## Os02g0126800 (Golgi SNAP receptor complex member 1), Oryza sativa

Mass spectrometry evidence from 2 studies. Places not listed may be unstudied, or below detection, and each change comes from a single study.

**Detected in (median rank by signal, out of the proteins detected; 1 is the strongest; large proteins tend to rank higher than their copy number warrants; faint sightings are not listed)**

seed | #3500 of 6000 (1 study)
leaf | #4100 of 6200 (1 study)

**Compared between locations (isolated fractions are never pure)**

seed vs leaf — Oryza sativa — 2.7× higher (n=3)